**Scm polycomb group protein like 2 (Scml2), Mus musculus [B1AVB3]**

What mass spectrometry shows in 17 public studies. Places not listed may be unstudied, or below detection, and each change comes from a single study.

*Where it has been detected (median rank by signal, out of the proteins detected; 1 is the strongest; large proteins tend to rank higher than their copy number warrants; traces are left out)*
• spermatogonia [#67 of 4600 (1 study)]
• testis [#490 of 6600 (4 studies, 120 to 620)]
• gastruloids [#890 of 5000 (1 study)]
• CGR8 cells [#1400 of 6000 (1 study)]
• embryonic stem cells [#3900 of 6800 (3 studies, 3500 to 4500)]
• MIN6 cells [#5000 of 8300 (1 study)]

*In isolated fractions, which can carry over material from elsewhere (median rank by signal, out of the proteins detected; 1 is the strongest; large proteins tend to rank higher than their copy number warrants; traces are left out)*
• leptotene/zygotene spermatocytes, chromatin [#9 of 1700 (1 study)]
• pachytene/diplotene/diakinesis spermatocytes, chromatin [#25 of 2000 (1 study)]

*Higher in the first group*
• allograft tumors of mouse melanoma cells grown in C57BL/6 mice | Ndufs4 knockout vs non-targeting control | 1.6-fold (n=4)

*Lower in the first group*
• mouse embryonic stem cells (E14TG2a) differentiated towards epiblast-like cells | 72 h of epiblast-like cell induction vs untreated | 4-fold (n=4)
• mouse embryonic stem cell-derived gastruloids | 48 h vs 0 h | 2-fold (n=3)
• mouse embryonic stem cell-derived gastruloids | 72 h vs 0 h | 1.8-fold (n=3)
• mouse embryonic stem cell-derived gastruloids | 96 h vs 0 h | 1.7-fold (n=3)
• mouse embryonic stem cell-derived gastruloids | 120 h vs 0 h | 2.8-fold (n=3)
• mouse NIH/3T3 fibroblasts | cycloheximide vs control | quantified only in Control (n=4)
• oocytes isolated from mouse ovaries | postnatal day 5 vs day 2 | 2.5-fold (n=6)
• testes of postnatal day 14 mice | Stra8-Cre Rnu11 (U11 snRNA) knockout vs control | 1.7-fold (n=3)

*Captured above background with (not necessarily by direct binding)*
• anti-GFP pull-downs from nuclear extracts of mouse E14 embryonic stem cells | Mta2-GFP pull-down vs untagged control pull-down | quantified only in Mta2 bait (n=3, technical repeats)
• anti-GFP pull-downs from nuclear extracts of mouse E14 embryonic stem cells | Mta2-GFP pull-down vs untagged control pull-down, both after Mbd3 deletion | quantified only in Mta2 bait Mbd3 deleted (n=3, technical repeats)
• anti-FLAG pull-downs from DKO_0 mouse embryonic stem cells lacking Dnmt3a/3b after Dnmt1 knockdown reversal | Uhrf1-FLAG pull-down vs untagged control | quantified only in Uhrf1-FLAG (n=3)

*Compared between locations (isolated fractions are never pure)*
• FACS-sorted cells from mouse embryonic stem cell-derived gastruloids | BFP-positive vs reporter-negative cells | 2.2-fold higher (n=3)
• FACS-sorted cells from mouse embryonic stem cell-derived gastruloids | GFP-positive vs reporter-negative cells | 2.2-fold higher (n=3)
• FACS-sorted cells from mouse embryonic stem cell-derived gastruloids | RFP-positive vs reporter-negative cells | 1.9-fold higher (n=3)